**Mesd (LRP chaperone MESD), Mesocricetus auratus [A0A1U7R8L4]**

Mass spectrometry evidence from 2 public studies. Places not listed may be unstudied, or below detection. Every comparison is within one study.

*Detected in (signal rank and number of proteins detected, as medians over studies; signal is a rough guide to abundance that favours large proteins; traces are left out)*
* BHK-21 cells  rank 760 of 7000 (1 study)
* inferior colliculus  rank 2600 of 5000 (1 study)

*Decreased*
* 4 °C cold exposure vs 37 °C, in hamster BHK-21 fibroblast cells: 1.4-fold (n=4)